**iars (Isoleucyl-tRNA synthetase), Danio rerio**

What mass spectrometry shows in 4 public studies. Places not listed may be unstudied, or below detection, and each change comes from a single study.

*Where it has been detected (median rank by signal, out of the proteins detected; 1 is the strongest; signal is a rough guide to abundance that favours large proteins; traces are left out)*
- larval trunk | no. 790 of 5700 (1 study)
- larva | no. 480 of 1300 (1 study)
- atrium | no. 1300 of 5300 (1 study)
- ventricle | no. 1200 of 5000 (1 study)
- endothelial cells | no. 1300 of 2000 (1 study)

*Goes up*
- deyolked whole zebrafish larvae; eif2b3 knockout vs wild type: 1.4-fold (n=3)